**proteasome subunit alpha type-6 (NP_001264372.1) in Gallus gallus**

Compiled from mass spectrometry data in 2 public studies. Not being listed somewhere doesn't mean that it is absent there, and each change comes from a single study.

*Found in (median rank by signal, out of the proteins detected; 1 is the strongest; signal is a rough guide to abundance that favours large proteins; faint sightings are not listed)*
- upper beak epithelium	rank 240 of 1500 (1 study)
- DF-1 cells (Gallus gallus with Infectious bursal disease virus)	rank 350 of 2900 (1 study)
- DF-1 cells	rank 360 of 2800 (1 study)
- egg tooth	rank 280 of 1400 (1 study)